Cricetulus griseus E3 SUMO-protein ligase RanBP2 (I79_010649)

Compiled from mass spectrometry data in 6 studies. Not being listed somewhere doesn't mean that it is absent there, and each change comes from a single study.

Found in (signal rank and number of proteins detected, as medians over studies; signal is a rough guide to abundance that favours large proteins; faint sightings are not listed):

- CHO-K1GS cells — #95 of 4700 (1 study)
- CHO-K1 cells — #330 of 3700 (4 studies, 57 to 1200)

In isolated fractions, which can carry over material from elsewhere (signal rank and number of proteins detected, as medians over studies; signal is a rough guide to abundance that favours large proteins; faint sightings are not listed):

- CHO cells, subcellular fractions pooled — #760 of 4600 (1 study)

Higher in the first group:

- concentrated feed (hyperosmolality) vs control medium addition, day 6, in CHO DP-12 cells in fed-batch suspension culture, day 6: 4.2x (n=4)
- concentrated feed (hyperosmolality) vs control medium addition, day 8, in CHO DP-12 cells in fed-batch suspension culture, day 8: 4x (n=4)